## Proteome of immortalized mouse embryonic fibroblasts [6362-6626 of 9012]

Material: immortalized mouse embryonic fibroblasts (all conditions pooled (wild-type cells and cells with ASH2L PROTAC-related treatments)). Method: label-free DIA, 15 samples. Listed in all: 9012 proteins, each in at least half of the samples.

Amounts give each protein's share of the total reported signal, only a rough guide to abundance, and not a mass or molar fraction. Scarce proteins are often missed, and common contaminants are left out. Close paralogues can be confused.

| rank | symbol | name | amount (ppm) | detected in |
| --- | --- | --- | --- | --- |
| 6362 | Mvb12b | Multivesicular body subunit 12B | 4.7 | 15/15 |
| 6363 | Nfatc1 | Nuclear factor of activated T-cells, cytoplasmic 1 | 4.7 | 15/15 |
| 6364 | Nfib | Nuclear factor 1 B-type | 4.7 | 15/15 |
| 6365 | Smad5 | Mothers against decapentaplegic homolog 5 | 4.7 | 15/15 |
| 6366 | Mul1 | Mitochondrial ubiquitin ligase activator of NFKB 1 | 4.6 | 15/15 |
| 6367 | Fbxo28 | F-box only protein 28 | 4.6 | 15/15 |
| 6368 | Yipf1 | Protein YIPF1 | 4.6 | 15/15 |
| 6369 | Recql | ATP-dependent DNA helicase Q1 | 4.6 | 15/15 |
| 6370 | Tcp11l2 | T-complex protein 11-like protein 2 | 4.6 | 15/15 |
| 6371 | Pgghg | Protein-glucosylgalactosylhydroxylysine glucosidase | 4.6 | 15/15 |
| 6372 | Thsd7a | Thrombospondin type-1 domain-containing protein 7A | 4.6 | 15/15 |
| 6373 | Ell | RNA polymerase II elongation factor ELL | 4.6 | 15/15 |
| 6374 | Samd8 | Sphingomyelin synthase-related protein 1 | 4.6 | 15/15 |
| 6375 | Sod3 | Extracellular superoxide dismutase [Cu-Zn] | 4.6 | 15/15 |
| 6376 | Ice1 | Little elongation complex subunit 1 | 4.6 | 15/15 |
| 6377 | Pnpla2 | Patatin-like phospholipase domain-containing protein 2 | 4.6 | 15/15 |
| 6378 | Sesn3 | Sestrin-3 | 4.6 | 15/15 |
| 6379 | Syf2 | Pre-mRNA-splicing factor SYF2 | 4.6 | 15/15 |
| 6380 | Fam20b | Glycosaminoglycan xylosylkinase | 4.6 | 15/15 |
| 6381 | Abhd2 | Monoacylglycerol lipase ABHD2 | 4.6 | 15/15 |
| 6382 | Meaf6 | Chromatin modification-related protein MEAF6 | 4.6 | 15/15 |
| 6383 | Tcf12 | Transcription factor 12 | 4.6 | 15/15 |
| 6384 | Borcs6 | BLOC-1-related complex subunit 6 | 4.6 | 15/15 |
| 6385 | Chd2 | Chromodomain-helicase-DNA-binding protein 2 | 4.6 | 15/15 |
| 6386 | Txnrd3 | Thioredoxin reductase 3 | 4.6 | 15/15 |
| 6387 | Fastkd2 | FAST kinase domain-containing protein 2, mitochondrial | 4.6 | 15/15 |
| 6388 | Cpeb2 | Cytoplasmic polyadenylation element-binding protein 2 | 4.6 | 15/15 |
| 6389 | Cacul1 | CDK2-associated and cullin domain-containing protein 1 | 4.6 | 15/15 |
| 6390 | Zfpm2 | Zinc finger protein ZFPM2 | 4.6 | 15/15 |
| 6391 | Rbmx | RNA-binding motif protein, X chromosome | 4.6 | 15/15 |
| 6392 | Mmab | Corrinoid adenosyltransferase MMAB | 4.6 | 15/15 |
| 6393 | Pphln1 | Periphilin-1 | 4.5 | 15/15 |
| 6394 | Rhobtb3 | Rho-related BTB domain-containing protein 3 | 4.5 | 15/15 |
| 6395 | Fbxl19 | F-box/LRR-repeat protein 19 | 4.5 | 15/15 |
| 6396 | Alkbh6 | Probable RNA/DNA demethylase ALKBH6 | 4.5 | 15/15 |
| 6397 | Adcy3 | Adenylate cyclase type 3 | 4.5 | 11/15 |
| 6398 | Amn1 | Protein AMN1 homolog | 4.5 | 15/15 |
| 6399 | Ppp6r2 | Serine/threonine-protein phosphatase 6 regulatory subunit 2 | 4.5 | 15/15 |
| 6400 | Cox11 | Cytochrome c oxidase assembly protein COX11, mitochondrial | 4.5 | 15/15 |
| 6401 | Wasf1 | Actin-binding protein WASF1 | 4.5 | 15/15 |
| 6402 | Mknk1 | MAP kinase-interacting serine/threonine-protein kinase 1 | 4.5 | 15/15 |
| 6403 | Slc1a3 | Excitatory amino acid transporter 1 | 4.5 | 15/15 |
| 6404 | Acss2 | Acetyl-coenzyme A synthetase, cytoplasmic | 4.5 | 15/15 |
| 6405 | Spout1 | 28S rRNA (uridine-N(3))-methyltransferase | 4.5 | 15/15 |
| 6406 | Nmnat3 | Nicotinamide/nicotinic acid mononucleotide adenylyltransferase 3 | 4.5 | 15/15 |
| 6407 | Rcan1 | Calcipressin-1 | 4.5 | 15/15 |
| 6408 | Dop1a | Protein DOP1A | 4.5 | 15/15 |
| 6409 | Ppp3cc | Serine/threonine-protein phosphatase 2B catalytic subunit gamma isoform | 4.5 | 15/15 |
| 6410 | Slc19a2 | Thiamine transporter 1 | 4.4 | 15/15 |
| 6411 | Ndufaf4 | NADH dehydrogenase [ubiquinone] 1 alpha subcomplex assembly factor 4 | 4.4 | 15/15 |
| 6412 | Ercc6l2 | DNA excision repair protein ERCC-6-like 2 | 4.4 | 14/15 |
| 6413 | Rnaseh1 | Ribonuclease H1 | 4.4 | 15/15 |
| 6414 | Cyb5r4 | Cytochrome b5 reductase 4 | 4.4 | 15/15 |
| 6415 | Cmtr2 | Cap-specific mRNA (nucleoside-2'-O-)-methyltransferase 2 | 4.4 | 15/15 |
| 6416 | Crls1 | Cardiolipin synthase (CMP-forming) | 4.4 | 15/15 |
| 6417 | Focad | Focadhesin | 4.4 | 15/15 |
| 6418 | Fig4 | Polyphosphoinositide phosphatase | 4.4 | 15/15 |
| 6419 | Ryk | Tyrosine-protein kinase RYK | 4.4 | 15/15 |
| 6420 | Znf592 | Zinc finger protein 592 | 4.4 | 15/15 |
| 6421 | Gramd4 | GRAM domain-containing protein 4 | 4.4 | 15/15 |
| 6422 | Cyp4f16 | Cytochrome P450 CYP4F16 | 4.4 | 15/15 |
| 6423 | Evi5 | Ecotropic viral integration site 5 protein | 4.4 | 15/15 |
| 6424 | Dcbld2 | Discoidin, CUB and LCCL domain-containing protein 2 | 4.4 | 15/15 |
| 6425 | Mex3a | Mex3 RNA binding family member A | 4.4 | 15/15 |
| 6426 | Gpatch8 | G patch domain-containing protein 8 | 4.4 | 15/15 |
| 6427 | Tmem222 | Transmembrane protein 222 | 4.4 | 15/15 |
| 6428 | Galnt10 | Polypeptide N-acetylgalactosaminyltransferase 10 | 4.4 | 15/15 |
| 6429 | Pglyrp3 | Peptidoglycan recognition protein 3 | 4.4 | 11/15 |
| 6430 | Ugt2b1 | UDP-glucuronosyltransferase | 4.4 | 15/15 |
| 6431 | Rbm15b | Putative RNA-binding protein 15B | 4.4 | 15/15 |
| 6432 | Tbc1d24 | TBC1 domain family member 24 | 4.4 | 15/15 |
| 6433 | Cd276 | CD276 antigen | 4.4 | 15/15 |
| 6434 | Fbxo11 | F-box only protein 11 | 4.4 | 15/15 |
| 6435 | Sorbs2 | Sorbin and SH3 domain-containing protein 2 | 4.4 | 15/15 |
| 6436 | Nfx1 | Transcriptional repressor NF-X1 | 4.4 | 15/15 |
| 6437 | Bbx | HMG box transcription factor BBX | 4.4 | 15/15 |
| 6438 | Tnks | Poly [ADP-ribose] polymerase tankyrase-1 | 4.4 | 15/15 |
| 6439 | Srr | Serine racemase | 4.4 | 15/15 |
| 6440 | Abhd17b | Alpha/beta hydrolase domain-containing protein 17B | 4.4 | 15/15 |
| 6441 | Fam234b | Protein FAM234B | 4.4 | 15/15 |
| 6442 | Pld2 | Phospholipase D2 | 4.3 | 15/15 |
| 6443 | Sytl2 | Synaptotagmin-like protein 2 | 4.3 | 15/15 |
| 6444 | Gtpbp8 | GTP-binding protein 8 | 4.3 | 15/15 |
| 6445 | Akirin2 | Akirin-2 | 4.3 | 15/15 |
| 6446 | Fam76a | Protein FAM76A | 4.3 | 15/15 |
| 6447 | Q3TTL0 | Uncharacterized protein C3orf38 homolog | 4.3 | 15/15 |
| 6448 | Prg4 | Proteoglycan 4 | 4.3 | 15/15 |
| 6449 | Tmco6 | Transmembrane and coiled-coil domain-containing protein 6 | 4.3 | 15/15 |
| 6450 | Pir | Pirin | 4.3 | 15/15 |
| 6451 | Mov10 | Putative helicase MOV-10 | 4.3 | 15/15 |
| 6452 | Kdm4c | Lysine-specific demethylase 4C | 4.3 | 15/15 |
| 6453 | Ydjc | Carbohydrate deacetylase | 4.3 | 15/15 |
| 6454 | Ganc | Neutral alpha-glucosidase C | 4.3 | 15/15 |
| 6455 | Sharpin | Sharpin | 4.3 | 15/15 |
| 6456 | Plat | Tissue-type plasminogen activator | 4.3 | 15/15 |
| 6457 | Slc39a14 | Metal cation symporter ZIP14 | 4.3 | 15/15 |
| 6458 | Clba1 | Uncharacterized protein CLBA1 | 4.3 | 15/15 |
| 6459 | Rybp | RING1 and YY1-binding protein | 4.3 | 15/15 |
| 6460 | Zfp808 | Zinc finger protein 808 | 4.3 | 15/15 |
| 6461 | Tsku | Tsukushi | 4.3 | 15/15 |
| 6462 | Dennd6a | Protein DENND6A | 4.3 | 15/15 |
| 6463 | Tcaf2 | TRPM8 channel-associated factor 2 | 4.3 | 15/15 |
| 6464 | Zfp7 | Zinc finger protein 7 | 4.3 | 15/15 |
| 6465 | Nepro | Nucleolus and neural progenitor protein | 4.3 | 15/15 |
| 6466 | Slc66a2 | Solute carrier family 66 member 2 | 4.3 | 15/15 |
| 6467 | Atad2b | ATPase family, AAA domain containing 2B | 4.3 | 15/15 |
| 6468 | Arid5b | AT-rich interactive domain-containing protein 5B | 4.3 | 15/15 |
| 6469 | Ntpcr | Cancer-related nucleoside-triphosphatase homolog | 4.3 | 15/15 |
| 6470 | Nectin1 | Nectin-1 | 4.3 | 15/15 |
| 6471 | Rnf216 | E3 ubiquitin-protein ligase RNF216 | 4.2 | 15/15 |
| 6472 | Pptc7 | Protein phosphatase PTC7 homolog | 4.2 | 15/15 |
| 6473 | Kcnab2 | Voltage-gated potassium channel subunit beta-2 | 4.2 | 15/15 |
| 6474 | Bltp1 | Bridge-like lipid transfer protein family member 1 | 4.2 | 15/15 |
| 6475 | Mrgprf | Mas-related G-protein coupled receptor member F | 4.2 | 15/15 |
| 6476 | Polr3c | DNA-directed RNA polymerase III subunit RPC3 | 4.2 | 15/15 |
| 6477 | Dnttip1 | Deoxynucleotidyltransferase terminal-interacting protein 1 | 4.2 | 15/15 |
| 6478 | C2cd2l | Phospholipid transfer protein C2CD2L | 4.2 | 15/15 |
| 6479 | Ccdc80 | Coiled-coil domain-containing protein 80 | 4.2 | 15/15 |
| 6480 | Mark4 | MAP/microtubule affinity-regulating kinase 4 | 4.2 | 15/15 |
| 6481 | Dph7 | Diphthine methyltransferase | 4.2 | 15/15 |
| 6482 | Mapkbp1 | Mitogen-activated protein kinase-binding protein 1 | 4.2 | 15/15 |
| 6483 | Tysnd1 | Peroxisomal leader peptide-processing protease | 4.2 | 15/15 |
| 6484 | Polr3d | DNA-directed RNA polymerase III subunit RPC4 | 4.2 | 15/15 |
| 6485 | Tmem186 | Transmembrane protein 186 | 4.2 | 15/15 |
| 6486 | Ext1 | Exostosin-1 | 4.2 | 15/15 |
| 6487 | Dapp1 | Dual adapter for phosphotyrosine and 3-phosphotyrosine and 3-phosphoinositide | 4.2 | 15/15 |
| 6488 | D8Ertd738e | Leydig cell tumor 10 kDa protein homolog | 4.2 | 15/15 |
| 6489 | Rrn3 | RNA polymerase I-specific transcription initiation factor RRN3 | 4.2 | 15/15 |
| 6490 | Ptcd1 | Pentatricopeptide repeat-containing protein 1, mitochondrial | 4.2 | 15/15 |
| 6491 | Thnsl1 | Threonine synthase-like 1 | 4.2 | 15/15 |
| 6492 | Flvcr1 | Choline/ethanolamine transporter FLVCR1 | 4.2 | 15/15 |
| 6493 | Flrt3 | Leucine-rich repeat transmembrane protein FLRT3 | 4.2 | 15/15 |
| 6494 | Gatc | Glutamyl-tRNA(Gln) amidotransferase subunit C, mitochondrial | 4.1 | 15/15 |
| 6495 | Esrp2 | Epithelial splicing regulatory protein 2 | 4.1 | 15/15 |
| 6496 | Klhl11 | Kelch-like protein 11 | 4.1 | 15/15 |
| 6497 | Tnrc6c | Trinucleotide repeat-containing gene 6C protein | 4.1 | 15/15 |
| 6498 | Kif21a | Kinesin-like protein KIF21A | 4.1 | 15/15 |
| 6499 | Pop4 | Ribonuclease P protein subunit p29 | 4.1 | 15/15 |
| 6500 | Gtf2ird1 | General transcription factor II-I repeat domain-containing protein 1 | 4.1 | 15/15 |
| 6501 | Ankrd40 | Ankyrin repeat domain-containing protein 40 | 4.1 | 15/15 |
| 6502 | Wdr20 | WD repeat-containing protein 20 | 4.1 | 15/15 |
| 6503 | Mical3 | [F-actin]-monooxygenase MICAL3 | 4.1 | 15/15 |
| 6504 | Chst12 | Carbohydrate sulfotransferase 12 | 4.1 | 15/15 |
| 6505 | Cpt1c | Palmitoyl thioesterase CPT1C | 4.1 | 15/15 |
| 6506 | Rnaseh2b | Ribonuclease H2 subunit B | 4.1 | 15/15 |
| 6507 | Il1rn | Interleukin-1 receptor antagonist protein | 4.1 | 15/15 |
| 6508 | Ehbp1 | EH domain-binding protein 1 | 4.1 | 15/15 |
| 6509 | Tubgcp5 | Gamma-tubulin complex component 5 | 4.1 | 15/15 |
| 6510 | Ccna2 | Cyclin-A2 | 4.1 | 15/15 |
| 6511 | Pigg | Phosphatidylinositol glycan anchor biosynthesis, class G | 4.1 | 15/15 |
| 6512 | Coq6 | Ubiquinone biosynthesis monooxygenase COQ6, mitochondrial | 4.1 | 15/15 |
| 6513 | Mtm1 | Myotubularin | 4.1 | 15/15 |
| 6514 | Mitd1 | MIT domain-containing protein 1 | 4.1 | 15/15 |
| 6515 | Ociad2 | OCIA domain-containing protein 2 | 4.1 | 15/15 |
| 6516 | Pwwp3a | PWWP domain-containing DNA repair factor 3A | 4.1 | 15/15 |
| 6517 | Mrpl51 | Large ribosomal subunit protein mL51 | 4.1 | 15/15 |
| 6518 | Gpn2 | GPN-loop GTPase 2 | 4.1 | 15/15 |
| 6519 | Spen | Msx2-interacting protein | 4.1 | 15/15 |
| 6520 | Gramd1a | Protein Aster-A | 4.1 | 15/15 |
| 6521 | Tmem104 | Transmembrane protein 104 | 4.1 | 15/15 |
| 6522 | Retreg1 | Reticulophagy regulator 1 | 4.1 | 15/15 |
| 6523 | Q5EBG8 | Uncharacterized protein C1orf50 homolog | 4.1 | 15/15 |
| 6524 | Sdhaf4 | Succinate dehydrogenase assembly factor 4, mitochondrial | 4.1 | 15/15 |
| 6525 | Tmbim4 | Protein lifeguard 4 | 4.1 | 15/15 |
| 6526 | Nckap5l | Nck-associated protein 5-like | 4.1 | 15/15 |
| 6527 | Siah1b | E3 ubiquitin-protein ligase SIAH1B | 4.1 | 15/15 |
| 6528 | Mdfic | MyoD family inhibitor domain-containing protein | 4.1 | 15/15 |
| 6529 | Rpusd2 | Pseudouridylate synthase RPUSD2 | 4.1 | 15/15 |
| 6530 | Pex1 | Peroxisomal ATPase PEX1 | 4.1 | 15/15 |
| 6531 | Crtc2 | CREB-regulated transcription coactivator 2 | 4.1 | 15/15 |
| 6532 | Yeats4 | YEATS domain-containing protein 4 | 4.1 | 15/15 |
| 6533 | Kctd3 | BTB/POZ domain-containing protein KCTD3 | 4.1 | 15/15 |
| 6534 | Rprd1a | Regulation of nuclear pre-mRNA domain-containing protein 1A | 4 | 15/15 |
| 6535 | Nrm | Nurim | 4 | 15/15 |
| 6536 | Postn | Periostin | 4 | 15/15 |
| 6537 | Rc3h1 | Roquin-1 | 4 | 15/15 |
| 6538 | Gxylt1 | Glucoside xylosyltransferase 1 | 4 | 15/15 |
| 6539 | Dusp9 | Dual specificity protein phosphatase | 4 | 15/15 |
| 6540 | P4ha3 | Prolyl 4-hydroxylase subunit alpha-3 | 4 | 15/15 |
| 6541 | Rce1 | CAAX prenyl protease 2 | 4 | 15/15 |
| 6542 | Anapc13 | Anaphase-promoting complex subunit 13 | 4 | 15/15 |
| 6543 | Tbc1d25 | TBC1 domain family member 25 | 4 | 15/15 |
| 6544 | Prkd3 | Serine/threonine-protein kinase D3 | 4 | 15/15 |
| 6545 | Tspan2 | Tetraspanin-2 | 4 | 15/15 |
| 6546 | Bcl7b | B-cell CLL/lymphoma 7 protein family member B | 4 | 15/15 |
| 6547 | Spryd3 | SPRY domain containing 3 | 4 | 15/15 |
| 6548 | Herpud2 | Homocysteine-responsive endoplasmic reticulum-resident ubiquitin-like domain member 2 protein | 4 | 15/15 |
| 6549 | Rnf135 | E3 ubiquitin-protein ligase RNF135 | 4 | 15/15 |
| 6550 | Angpt4 | Angiopoietin-4 | 4 | 13/15 |
| 6551 | Jun | Transcription factor Jun | 4 | 15/15 |
| 6552 | Ccl7 | C-C motif chemokine 7 | 4 | 15/15 |
| 6553 | Frmd6 | FERM domain-containing protein 6 | 4 | 15/15 |
| 6554 | Birc5 | Baculoviral IAP repeat-containing protein 5 | 4 | 15/15 |
| 6555 | Med27 | Mediator of RNA polymerase II transcription subunit 27 | 4 | 15/15 |
| 6556 | Lztr1 | Leucine-zipper-like transcriptional regulator 1 | 4 | 15/15 |
| 6557 | Igdcc4 | Immunoglobulin superfamily DCC subclass member 4 | 4 | 15/15 |
| 6558 | Fars2 | Phenylalanine--tRNA ligase, mitochondrial | 4 | 15/15 |
| 6559 | Gabpb2 | GA-binding protein subunit beta-2 | 4 | 15/15 |
| 6560 | S100a3 | Protein S100-A3 | 4 | 15/15 |
| 6561 | Gdpgp1 | GDP-D-glucose phosphorylase 1 | 3.9 | 15/15 |
| 6562 | Vgll3 | Transcription cofactor vestigial-like protein 3 | 3.9 | 15/15 |
| 6563 | S1pr2 | Sphingosine 1-phosphate receptor 2 | 3.9 | 15/15 |
| 6564 | Fam32a | Protein FAM32A | 3.9 | 15/15 |
| 6565 | Rcor3 | REST corepressor 3 | 3.9 | 15/15 |
| 6566 | Pold4 | DNA polymerase delta subunit 4 | 3.9 | 15/15 |
| 6567 | Ankrd27 | Ankyrin repeat domain-containing protein 27 | 3.9 | 15/15 |
| 6568 | Fam222b | Protein FAM222B | 3.9 | 15/15 |
| 6569 | Bfar | Bifunctional apoptosis regulator | 3.9 | 15/15 |
| 6570 | Fstl3 | Follistatin-related protein 3 | 3.9 | 15/15 |
| 6571 | Zfyve19 | Abscission/NoCut checkpoint regulator | 3.9 | 15/15 |
| 6572 | Lgr4 | Leucine-rich repeat-containing G-protein coupled receptor 4 | 3.9 | 15/15 |
| 6573 | Mgp | Matrix Gla protein | 3.9 | 15/15 |
| 6574 | Hus1 | Checkpoint protein HUS1 | 3.9 | 15/15 |
| 6575 | Fgfr1 | Fibroblast growth factor receptor 1 | 3.9 | 15/15 |
| 6576 | Atg4a | Cysteine protease ATG4A | 3.9 | 15/15 |
| 6577 | Mme | Neprilysin | 3.9 | 15/15 |
| 6578 | Zfc3h1 | Zinc finger, C3H1-type containing | 3.9 | 15/15 |
| 6579 | Glis3 | Zinc finger protein GLIS3 | 3.9 | 15/15 |
| 6580 | Xpr1 | Solute carrier family 53 member 1 | 3.9 | 15/15 |
| 6581 | Fam3a | Protein FAM3A | 3.9 | 15/15 |
| 6582 | Sipa1 | Signal-induced proliferation-associated protein 1 | 3.9 | 15/15 |
| 6583 | Dnajb5 | DnaJ homolog subfamily B member 5 | 3.9 | 15/15 |
| 6584 | Hid1 | Protein HID1 | 3.9 | 12/15 |
| 6585 | Cby1 | Protein chibby homolog 1 | 3.9 | 15/15 |
| 6586 | Fbxo42 | F-box only protein 42 | 3.8 | 15/15 |
| 6587 | Maco1 | Macoilin | 3.8 | 15/15 |
| 6588 | Gpsm2 | G-protein-signaling modulator 2 | 3.8 | 15/15 |
| 6589 | Ncoa6 | Nuclear receptor coactivator 6 | 3.8 | 15/15 |
| 6590 | Lgals9 | Galectin-9 | 3.8 | 15/15 |
| 6591 | Card10 | Caspase recruitment domain-containing protein 10 | 3.8 | 15/15 |
| 6592 | Mid2 | Probable E3 ubiquitin-protein ligase MID2 | 3.8 | 15/15 |
| 6593 | Trmt44 | Probable tRNA (uracil-O(2)-)-methyltransferase | 3.8 | 15/15 |
| 6594 | Dcun1d4 | DCN1-like protein 4 | 3.8 | 15/15 |
| 6595 | Ube2q2 | Ubiquitin-conjugating enzyme E2 Q2 | 3.8 | 15/15 |
| 6596 | Vasn | Vasorin | 3.8 | 15/15 |
| 6597 | Aktip | AKT-interacting protein | 3.8 | 15/15 |
| 6598 | Ttpal | Alpha-tocopherol transfer protein-like | 3.8 | 15/15 |
| 6599 | Mks1 | Tectonic-like complex member MKS1 | 3.8 | 12/15 |
| 6600 | Lrch4 | Leucine-rich repeat and calponin homology domain-containing protein 4 | 3.8 | 15/15 |
| 6601 | Sephs2 | Selenide, water dikinase 2 | 3.8 | 15/15 |
| 6602 | Zrsr2 | U2 small nuclear ribonucleoprotein auxiliary factor 35 kDa subunit-related protein 2 | 3.8 | 15/15 |
| 6603 | Masp1 | Mannan-binding lectin serine protease 1 | 3.8 | 15/15 |
| 6604 | Gnptab | N-acetylglucosamine-1-phosphotransferase subunits alpha/beta | 3.8 | 15/15 |
| 6605 | Dus1l | tRNA-dihydrouridine(16/17) synthase [NAD(P)(+)]-like | 3.8 | 15/15 |
| 6606 | Znf771 | Zinc finger protein 771 | 3.8 | 15/15 |
| 6607 | Rad9a | Cell cycle checkpoint control protein RAD9A | 3.8 | 15/15 |
| 6608 | Furin | Furin | 3.8 | 15/15 |
| 6609 | Cnnm3 | Metal transporter CNNM3 | 3.8 | 15/15 |
| 6610 | Mcrs1 | Microspherule protein 1 | 3.8 | 15/15 |
| 6611 | Talpid3 | Protein TALPID3 | 3.8 | 15/15 |
| 6612 | Baiap2l1 | BAR/IMD domain-containing adapter protein 2-like 1 | 3.8 | 15/15 |
| 6613 | Gid4 | Glucose-induced degradation protein 4 homolog | 3.8 | 15/15 |
| 6614 | Suds3 | Sin3 histone deacetylase corepressor complex component SDS3 | 3.8 | 15/15 |
| 6615 | Ring1 | E3 ubiquitin-protein ligase RING1 | 3.8 | 15/15 |
| 6616 | Odc1 | Ornithine decarboxylase | 3.8 | 15/15 |
| 6617 | Cnep1r1 | Nuclear envelope phosphatase-regulatory subunit 1 | 3.8 | 15/15 |
| 6618 | Ift70b | Intraflagellar transport protein 70B | 3.8 | 15/15 |
| 6619 | Camk1d | Calcium/calmodulin-dependent protein kinase type 1D | 3.8 | 15/15 |
| 6620 | Mtfr1 | Mitochondrial fission regulator 1 | 3.8 | 15/15 |
| 6621 | Cdh10 | Cadherin-10 | 3.7 | 15/15 |
| 6622 | Znf787 | Zinc finger protein 787 | 3.7 | 15/15 |
| 6623 | Gfod1 | Glucose-fructose oxidoreductase domain-containing protein 1 | 3.7 | 15/15 |
| 6624 | Smarcal1 | SWI/SNF-related matrix-associated actin-dependent regulator of chromatin subfamily A-like protein 1 | 3.7 | 15/15 |
| 6625 | Pcf11 | Pre-mRNA cleavage complex 2 protein Pcf11 | 3.7 | 15/15 |
| 6626 | Tsc22d3 | TSC22 domain family protein 3 | 3.7 | 15/15 |